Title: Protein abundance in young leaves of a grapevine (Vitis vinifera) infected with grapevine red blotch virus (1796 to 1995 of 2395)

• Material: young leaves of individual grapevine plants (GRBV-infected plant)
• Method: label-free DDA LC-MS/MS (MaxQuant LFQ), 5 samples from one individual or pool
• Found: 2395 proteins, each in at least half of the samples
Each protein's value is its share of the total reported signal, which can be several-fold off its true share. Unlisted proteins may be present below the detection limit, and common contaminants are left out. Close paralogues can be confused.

• Pentacotripeptide-repeat region of PRORP domain-containing protein (VITISV_040755) [A5BYR5]: 12 ppm
• HMG box domain-containing protein (VIT_04s0044g00110) [D7U469]: 12 ppm, seen in 4 of 5
• UBC core domain-containing protein (VIT_12s0028g02220) [F6H4Z9]: 12 ppm
• UMP-CMP kinase (VIT_15s0045g01310) [D7U5T7]: 12 ppm
• RNB domain-containing protein (VIT_08s0007g00460) [D7THN0]: 12 ppm
• Electron transfer flavoprotein subunit alpha (VIT_19s0177g00220) [D7T0B5]: 12 ppm
• 60S ribosomal protein L22-2 (VIT_07s0005g00560) [D7U2A1]: 12 ppm
• Cytochrome b561 and DOMON domain-containing protein (VIT_00s0231g00070) [F6HRH7]: 12 ppm
• SWI/SNF complex subunit SWI3D (VIT_03s0063g02410) [F6HQL6]: 12 ppm, seen in 4 of 5
• Nudix hydrolase domain-containing protein (VIT_11s0016g04320) [D7TBS5]: 12 ppm
• Isovaleryl-CoA dehydrogenase, mitochondrial (VIT_06s0004g03140) [D7SKV8]: 12 ppm, seen in 4 of 5
• 60S ribosomal protein L27a-3 (VIT_17s0000g09110) [A5BE36]: 12 ppm, seen in 3 of 5
• 3'(2'),5'-bisphosphate nucleotidase (VIT_04s0044g01480) [F6I0D4]: 12 ppm
• Protein OSB2, chloroplastic (VIT_07s0141g00260) [D7SQJ9]: 12 ppm
• Exocyst complex component Sec8 (VIT_13s0019g04770) [F6HND4]: 12 ppm, seen in 4 of 5
• Clustered mitochondria protein homolog (VIT_13s0064g01350) [D7T2X0]: 12 ppm
• non-specific serine/threonine protein kinase (VIT_10s0092g00590) [F6I3J1]: 12 ppm
• RCC1-like domain-containing protein (VIT_18s0001g13750) [E0CPK0]: 12 ppm, seen in 4 of 5
• Polyadenylate-binding protein (VIT_07s0031g00210) [D7SVT7]: 12 ppm
• Thioredoxin domain-containing protein (VIT_18s0075g00210) [D7SRI7]: 12 ppm, seen in 4 of 5
• Uncharacterized protein (ADH2) [A5C0I8]: 12 ppm
• Mitochondrial cytochrome c (VIT_18s0001g05810) [B2LXS2]: 12 ppm, seen in 4 of 5
• lycopene beta-cyclase (LBCY2) [A5AR21]: 11 ppm, seen in 4 of 5
• Histone H2A (VIT_00s0868g00020) [D7TRY1]: 11 ppm, seen in 4 of 5
• Peptide deformylase (VIT_09s0002g06390) [D7U0Y9]: 11 ppm
• Sucrose-phosphatase (VIT_08s0032g00840) [A5BUI1]: 11 ppm
• Protein TIC 22, chloroplastic (VIT_18s0001g10590) [F6GZZ6]: 11 ppm
• V-type proton ATPase subunit E (VIT_02s0025g01000) [D7TVB7]: 11 ppm, seen in 4 of 5
• NADH:ubiquinone reductase (non-electrogenic) (VIT_12s0057g00260) [D7TD11]: 11 ppm, seen in 4 of 5
• Phospholipase D (PLDdelta) [A0A0K1R0X4]: 11 ppm
• MHD domain-containing protein (VIT_00s0225g00220) [D7SYS4]: 11 ppm, seen in 4 of 5
• THAP4-like heme-binding domain-containing protein (VIT_19s0085g01130) [A5BBZ0]: 11 ppm
• Integrase catalytic domain-containing protein (VITISV_038204) [A5BJC5]: 11 ppm, seen in 4 of 5
• Peptidylprolyl isomerase (VIT_03s0017g01060) [D7TU83]: 11 ppm, seen in 4 of 5
• Cold shock domain-containing protein 3 (VIT_04s0023g03520) [F6GWM3]: 11 ppm
• RING-type domain-containing protein (VIT_13s0047g00170) [F6HIW7]: 11 ppm
• Protein cofactor assembly of complex C subunit B CCB1, chloroplastic (VITISV_029913) [A5BSY3]: 11 ppm, seen in 4 of 5
• Hexose transporter (HT5) [Q3L7K6]: 11 ppm, seen in 3 of 5
• COP9 signalosome complex subunit 6 (VIT_19s0015g01950) [D7UAV8]: 11 ppm, seen in 4 of 5
• SelT-like protein (VIT_08s0105g00440) [D7SY21]: 11 ppm
• Urease accessory protein G (VITISV_030019) [A5BGW5]: 11 ppm
• Protein YIF1B (VIT_05s0102g00730) [D7U1S5]: 11 ppm
• Vesicle-associated membrane protein 726 (VIT_07s0005g05790) [D7U3G1]: 11 ppm, seen in 4 of 5
• Uncharacterized protein (FLS5) [A5BV11]: 11 ppm, seen in 4 of 5
• AAA+ ATPase domain-containing protein (VIT_16s0050g02630) [F6H6F7]: 11 ppm
• fructokinase (VIT_16s0022g02340) [D7T1T7]: 11 ppm
• Nudix hydrolase domain-containing protein (VITISV_008535) [A5BMI9]: 11 ppm, seen in 3 of 5
• Glutamyl-tRNA(Gln) amidotransferase subunit A, chloroplastic/mitochondrial (GATA) [E0CTY1]: 11 ppm, seen in 4 of 5
• Ubiquinone biosynthesis protein (VIT_11s0016g00760) [F6HGN5]: 11 ppm, seen in 4 of 5
• ATP-dependent Clp protease proteolytic subunit (VIT_02s0025g05140) [A5ADV7]: 11 ppm
• plant cystathionine gamma-synthase (VIT_14s0108g01110) [F6H5V4]: 11 ppm, seen in 4 of 5
• V-type proton ATPase subunit H (VIT_16s0039g01610) [D7T7L1]: 11 ppm
• Peptidyl-prolyl cis-trans isomerase (VIT_13s0084g00620) [A5BKK3]: 11 ppm
• Phospholipase A-2-activating protein (VIT_03s0063g02060) [D7TPX5]: 11 ppm, seen in 4 of 5
• Class II Histidinyl-tRNA synthetase (HisRS)-like catalytic core domain-containing protein (VIT_18s0001g03600) [F6HMX8]: 11 ppm, seen in 4 of 5
• acetyl-CoA carboxytransferase (VIT_08s0007g01750) [F6HKX6]: 11 ppm, seen in 4 of 5
• 4-coumarate--CoA ligase (VIT_11s0052g01090) [F6GXF5]: 11 ppm, seen in 4 of 5
• Ras-related protein RABE1c (VIT_06s0004g04200) [D7SKK6]: 11 ppm
• Protein Ycf2 (ycf2-A) [Q0ZIV6]: 11 ppm
• HIT domain-containing protein (VITISV_007511) [A5BLX0]: 11 ppm
• ABC transporter B family member 1 (VIT_08s0007g05060) [F6HKB3]: 11 ppm
• Splicing factor 3B subunit 3 (VITISV_043788) [A5AK38]: 11 ppm, seen in 3 of 5
• Agmatine deiminase (VIT_17s0000g04660) [D7SIR1]: 11 ppm, seen in 4 of 5
• Pyridoxal phosphate homeostasis protein (VIT_19s0090g00910) [D7T812]: 11 ppm
• ATP-dependent (S)-NAD(P)H-hydrate dehydratase (VIT_05s0020g02800) [F6HDM2]: 11 ppm
• Enoyl reductase (ER) domain-containing protein (VIT_07s0031g03150) [F6H4I9]: 11 ppm
• Protein SAR DEFICIENT 4 (VIT_16s0050g01430) [F6H6A9]: 11 ppm, seen in 3 of 5
• Uncharacterized protein (VITISV_015143) [A5B5A2]: 11 ppm
• Succinate dehydrogenase [ubiquinone] iron-sulfur subunit, mitochondrial (VIT_14s0219g00150) [F6GX63]: 11 ppm, seen in 4 of 5
• Tryptophan synthase (VIT_19s0177g00310) [F6H9B6]: 11 ppm, seen in 4 of 5
• O-fucosyltransferase family protein (VIT_12s0057g01310) [F6HHQ8]: 11 ppm, seen in 4 of 5
• UBA domain-containing protein (VIT_08s0040g01280) [D7TQR0]: 11 ppm
• Glycosyltransferase (VIT_18s0001g12130) [F6H1G6]: 11 ppm
• Bifunctional aspartate aminotransferase and glutamate/aspartate-prephenate aminotransferase (VIT_18s0001g04860) [E0CRG5]: 11 ppm, seen in 4 of 5
• Uncharacterized protein (VIT_14s0108g01290) [F6H5W4]: 11 ppm
• Cytochrome P450 77A2 (VIT_13s0074g00390) [D7UBU8]: 10 ppm, seen in 4 of 5
• Uncharacterized protein (VIT_09s0018g01180) [D7T3Z8]: 10 ppm
• Small ubiquitin-related modifier (VIT_00s0186g00020) [A5C9H9]: 10 ppm, seen in 3 of 5
• SEC7 domain-containing protein (VIT_15s0048g00800) [F6I376]: 10 ppm, seen in 4 of 5
• Metallo-beta-lactamase domain-containing protein (VIT_01s0011g03120) [D7T986]: 10 ppm, seen in 4 of 5
• Transcription termination factor MTERF5, chloroplastic (VIT_14s0171g00230) [F6I5K6]: 10 ppm
• AAA+ ATPase domain-containing protein (VIT_06s0004g05030) [D7SKC8]: 10 ppm, seen in 4 of 5
• hydroxyacylglutathione hydrolase (VIT_13s0067g00180) [D7T4T3]: 10 ppm
• Carboxypeptidase (VIT_11s0037g00800) [D7U1G2]: 10 ppm, seen in 4 of 5
• Uncharacterized protein (VIT_18s0072g00860) [D7SRA6]: 10 ppm, seen in 4 of 5
• Phosphoglycerate mutase-like protein 1 (VITISV_033511) [A5BDS3]: 10 ppm
• GOLD domain-containing protein (VIT_19s0015g00700) [D7UAI9]: 10 ppm
• Ras-related protein Rab11A (VIT_07s0191g00030) [A5BGY6]: 10 ppm, seen in 3 of 5
• Uncharacterized protein (VIT_08s0007g05220) [D7TIP6]: 10 ppm, seen in 3 of 5
• DEAD-box ATP-dependent RNA helicase 21 (VIT_03s0038g00010) [F6I1B2]: 10 ppm, seen in 4 of 5
• SKP1-like protein (VITISV_040452) [A5BBC4]: 10 ppm
• Protein RETICULATA-related 1, chloroplastic (VIT_12s0034g01370) [F6H966]: 10 ppm
• Uncharacterized protein (VIT_14s0030g01170) [D7TUS9]: 10 ppm, seen in 4 of 5
• Ribosome maturation factor RimM (VIT_10s0003g02660) [D7TJY9]: 10 ppm
• Transmembrane 9 superfamily member (VIT_09s0002g02140) [A5BV91]: 10 ppm
• RING-type domain-containing protein (VIT_19s0085g01000) [F6H9S8]: 10 ppm
• Uncharacterized protein (cul1) [D7T6D9]: 10 ppm
• glutathione transferase (VIT_02s0025g03620) [D7TW06]: 10 ppm
• 50S ribosomal protein L22, chloroplastic (rpl22) [Q0ZIX9]: 10 ppm, seen in 4 of 5
• UDP-glucose:glycoprotein glucosyltransferase (VIT_12s0034g02230) [F6H932]: 10 ppm
• Flavonoid-3-hydroxylase (F3'H) [Q3C212]: 10 ppm
• ATP-dependent Clp protease proteolytic subunit (VIT_14s0006g01880) [F6HSM4]: 10 ppm, seen in 3 of 5
• Late embryogenesis abundant protein LEA-2 subgroup domain-containing protein (VITISV_001444) [A5AVL8]: 10 ppm, seen in 3 of 5
• Ribosomal protein eL8/eL30/eS12/Gadd45 domain-containing protein (VIT_13s0064g00850) [A5ADG9]: 10 ppm, seen in 3 of 5
• Light-regulated protein (VIT_01s0244g00170) [D7TYU4]: 10 ppm, seen in 4 of 5
• HotDog ACOT-type domain-containing protein (VIT_00s0227g00190) [F6HCR4]: 10 ppm, seen in 4 of 5
• Protein fatty acid export 3, chloroplastic (VIT_08s0058g01350) [F6GXW5]: 10 ppm, seen in 3 of 5
• Protein FAM210B, mitochondrial (VIT_06s0080g01100) [D7TCP7]: 10 ppm
• NADP-dependent oxidoreductase domain-containing protein (VIT_16s0098g01180) [F6H754]: 10 ppm
• DUF642 domain-containing protein (VIT_04s0008g05010) [F6H3T7]: 10 ppm, seen in 3 of 5
• 5-methyltetrahydropteroyltriglutamate--homocysteine S-methyltransferase (VITISV_028551) [A5BSS2]: 10 ppm
• EndoU domain-containing protein (VITISV_032501) [A5AGJ0]: 10 ppm, seen in 4 of 5
• Senescence domain-containing protein (VIT_03s0038g02280) [F6I108]: 10 ppm
• Clathrin light chain (VIT_00s0370g00020) [F6HWS4]: 10 ppm, seen in 4 of 5
• Dihydroorotase, mitochondrial (VIT_12s0028g03490) [F6H5E5]: 10 ppm, seen in 4 of 5
• t-SNARE coiled-coil homology domain-containing protein (VIT_08s0032g01150) [F6I3K6]: 10 ppm, seen in 4 of 5
• glutamine--tRNA ligase (VITISV_036765) [A5BJW9]: 10 ppm
• Rieske domain-containing protein (VIT_06s0061g00790) [D7SN98]: 10 ppm
• Cytochrome b561 and DOMON domain-containing protein (VITISV_043977) [A5C9K8]: 10 ppm, seen in 4 of 5
• Ras-related protein RABB1b (VIT_14s0066g00180) [D7TWF7]: 10 ppm
• Cytochrome P450 89A2 (VIT_16s0039g00920) [F6HEA1]: 10 ppm, seen in 4 of 5
• Transcription factor CBF/NF-Y/archaeal histone domain-containing protein (VITISV_039730) [A5C8J3]: 9.9 ppm, seen in 4 of 5
• Mitochondrial Rho GTPase (VIT_14s0128g00400) [D7U1Z9]: 9.9 ppm
• Cytochrome c-552/DMSO reductase-like haem-binding domain-containing protein (VIT_14s0060g01100) [D7UA37]: 9.9 ppm
• Uncharacterized protein (VIT_07s0005g05850) [D7U3G3]: 9.9 ppm, seen in 4 of 5
• Exocyst complex component SEC10b (VIT_15s0046g02200) [D7UCE1]: 9.9 ppm
• Uncharacterized protein (VIT_15s0021g02520) [D7SLR9]: 9.9 ppm, seen in 4 of 5
• Annexin (VIT_01s0011g06300) [D7T8G1]: 9.9 ppm, seen in 3 of 5
• PCI domain-containing protein (VIT_02s0012g02660) [F6HT17]: 9.9 ppm, seen in 4 of 5
• Stress-related protein (VITISV_033223) [A5B0Z6]: 9.9 ppm
• Bacterial surface antigen (D15) domain-containing protein (VIT_06s0004g01880) [F6GU80]: 9.9 ppm
• AAA+ ATPase domain-containing protein (VIT_17s0000g01550) [D7SGX0]: 9.8 ppm, seen in 4 of 5
• Uncharacterized protein (VIT_02s0025g03190) [F6HUA8]: 9.8 ppm
• Aminopeptidase (VIT_09s0002g01900) [F6HY05]: 9.8 ppm
• Damage-control phosphatase ARMT1-like metal-binding domain-containing protein (VIT_03s0038g04010) [D7U4Q7]: 9.8 ppm
• Golgi SNAP receptor complex member 1 (VIT_04s0008g05920) [D7SUY6]: 9.8 ppm, seen in 3 of 5
• Large ribosomal subunit protein uL23cz/uL23cy (rpl23-A) [Q0ZIV5]: 9.8 ppm
• Protein kinase domain-containing protein (VIT_07s0129g00990) [D7TTE1]: 9.8 ppm
• Mitochondrial proton/calcium exchanger protein (VIT_00s0220g00090) [D7SYP8]: 9.8 ppm, seen in 4 of 5
• DUF538 domain-containing protein (VIT_07s0005g00670) [F6HZ58]: 9.7 ppm
• 60S ribosomal protein L12 (VIT_13s0019g04300) [A5C9G0]: 9.7 ppm, seen in 4 of 5
• AMP-dependent synthetase/ligase domain-containing protein (VIT_18s0001g02810) [E0CR69]: 9.7 ppm, seen in 3 of 5
• Amine oxidase domain-containing protein (VIT_12s0035g01080) [D7TGS3]: 9.7 ppm
• PsbP C-terminal domain-containing protein (VIT_14s0128g00030) [F6HYX5]: 9.7 ppm
• Uncharacterized protein (VIT_19s0090g00410) [F6HEK1]: 9.7 ppm
• Uncharacterized protein (VIT_10s0003g02610) [F6HMG5]: 9.7 ppm, seen in 4 of 5
• Protein FLX-like 3 (VIT_09s0002g02070) [F6HY12]: 9.6 ppm, seen in 4 of 5
• protein-serine/threonine phosphatase (VIT_04s0008g07320) [A5AUW4]: 9.6 ppm, seen in 4 of 5
• DUF7733 domain-containing protein (VIT_16s0050g00710) [F6H6L2]: 9.6 ppm, seen in 4 of 5
• Mitochondrial fission 1 protein (VIT_08s0007g05550) [D7TIL6]: 9.6 ppm, seen in 4 of 5
• 2-C-methyl-D-erythritol 2,4-cyclodiphosphate synthase domain-containing protein (VIT_02s0025g00370) [F6HUN2]: 9.6 ppm
• Vesicle-associated membrane protein 727 (VIT_13s0101g00410) [D7TNZ0]: 9.6 ppm, seen in 3 of 5
• Carbohydrate kinase PfkB domain-containing protein (VIT_08s0007g01640) [F6HKY0]: 9.6 ppm
• DExH-box ATP-dependent RNA helicase DExH15 chloroplastic (VIT_01s0026g01000) [D7TNJ6]: 9.5 ppm, seen in 4 of 5
• Glycine cleavage system H protein (VIT_01s0011g01990) [D7T9I4]: 9.5 ppm, seen in 4 of 5
• Nicalin (VIT_06s0080g00880) [D7TCR2]: 9.5 ppm
• GS catalytic domain-containing protein (VITISV_033907) [A5AJ73]: 9.5 ppm
• Fungal lipase-like domain-containing protein (VITISV_019718) [A5AYQ6]: 9.5 ppm, seen in 4 of 5
• Nitrate reductase (VIT_18s0001g03910) [F6H0M5]: 9.4 ppm, seen in 4 of 5
• Succinate dehydrogenase subunit 3 (sdh3) [B6VJT4]: 9.4 ppm, seen in 4 of 5
• Farnesyl diphosphate synthase (VIT_19s0015g01010) [D7UAM1]: 9.3 ppm, seen in 4 of 5
• EF-hand domain-containing protein (VITISV_014971) [A5ATQ5]: 9.3 ppm, seen in 4 of 5
• Amine oxidase domain-containing protein (VIT_03s0038g02680) [F6I0Y5]: 9.3 ppm
• ACB domain-containing protein (VIT_02s0033g01330) [D7U3Z9]: 9.3 ppm, seen in 4 of 5
• NAD(P)H dehydrogenase (quinone) (VIT_13s0084g00850) [D7TX98]: 9.3 ppm, seen in 4 of 5
• 60S ribosomal protein L18a (VIT_10s0003g03130) [A5AZG2]: 9.3 ppm, seen in 3 of 5
• K(+) efflux antiporter 2, chloroplastic (VIT_15s0046g03380) [F6I6I6]: 9.3 ppm, seen in 4 of 5
• Beta-hexosaminidase (VIT_13s0019g00040) [D7TM08]: 9.2 ppm, seen in 4 of 5
• Disease resistance RPP13-like protein 1 (VITISV_037152) [A5C5F7]: 9.2 ppm
• sulfate adenylyltransferase (VIT_05s0020g04210) [A5AV70]: 9.1 ppm
• glutamate carboxypeptidase II (VIT_11s0016g03010) [F6HGY0]: 9.1 ppm, seen in 4 of 5
• Fe2OG dioxygenase domain-containing protein (VIT_01s0011g05650) [F6HFE2]: 9.1 ppm, seen in 4 of 5
• IAA-alanine resistance protein 1 (VIT_01s0011g06340) [D7T8F6]: 9.1 ppm, seen in 4 of 5
• Uncharacterized protein (VIT_04s0008g05180) [F6H308]: 9.1 ppm
• Peptidase A1 domain-containing protein (VIT_00s0429g00040) [F6HJJ7]: 9.1 ppm
• pyruvate dehydrogenase (acetyl-transferring) (VIT_04s0043g00720) [F6HI27]: 9 ppm, seen in 3 of 5
• DNA gyrase subunit B (VIT_08s0007g05120) [D7TIQ6]: 9 ppm, seen in 4 of 5
• ABC1 atypical kinase-like domain-containing protein (VIT_07s0031g01420) [F6H4A0]: 9 ppm, seen in 3 of 5
• beta-N-acetylhexosaminidase (VIT_00s0220g00180) [F6H7W3]: 8.9 ppm, seen in 4 of 5
• leucine--tRNA ligase (VITISV_036142) [A5B5H7]: 8.9 ppm, seen in 3 of 5
• Sialate O-acetylesterase domain-containing protein (VIT_03s0180g00140) [F6I5Y4]: 8.9 ppm, seen in 4 of 5
• Aminotransferase class V domain-containing protein (VIT_14s0060g00360) [F6I4H9]: 8.9 ppm
• CS domain-containing protein (VIT_02s0012g01800) [D7TTT5]: 8.9 ppm, seen in 4 of 5
• K Homology domain-containing protein (VIT_13s0019g05360) [D7TM15]: 8.9 ppm, seen in 3 of 5
• Ubiquitin-fold modifier 1 (VIT_18s0001g03580) [E0CRB0]: 8.9 ppm
• Uncharacterized protein (VITISV_004660) [A5ATM5]: 8.8 ppm, seen in 4 of 5
• HotDog ACOT-type domain-containing protein (VIT_05s0094g00930) [F6HAX8]: 8.8 ppm
• Protein heat intolerant 4 (VIT_07s0031g01480) [D7SW49]: 8.8 ppm
• Uncharacterized protein (VIT_01s0150g00280) [F6HJ76]: 8.8 ppm, seen in 4 of 5
• Starch synthase, chloroplastic/amyloplastic (VIT_11s0065g00150) [F6H9N8]: 8.8 ppm, seen in 4 of 5
• REF/SRPP-like protein (VIT_01s0010g03600) [F6HGA5]: 8.8 ppm
• Ribosomal protein (VIT_08s0007g03340) [F6HKK9]: 8.8 ppm, seen in 3 of 5
• Uncharacterized protein (VIT_19s0093g00310) [F6HR78]: 8.8 ppm, seen in 4 of 5
• NAD(P)H dehydrogenase (quinone) (VIT_04s0023g01320) [F6GWY9]: 8.8 ppm
• Methylcrotonoyl-CoA carboxylase subunit alpha, mitochondrial (VIT_07s0151g00460) [D7TE06]: 8.8 ppm
• RNA helicase (VIT_12s0142g00670) [F6HP06]: 8.8 ppm, seen in 3 of 5
• Pectinesterase (VIT_09s0002g00320) [F6HXK8]: 8.8 ppm, seen in 4 of 5
• Plastid lipid-associated protein/fibrillin conserved domain-containing protein (VIT_15s0048g02190) [D7U7H0]: 8.8 ppm
• Protein TAB2-like, chloroplastic (VIT_13s0064g00650) [F6HBA5]: 8.8 ppm, seen in 4 of 5
• Nitrile-specifier protein 5 (VIT_12s0057g01080) [F6HHQ2]: 8.7 ppm, seen in 4 of 5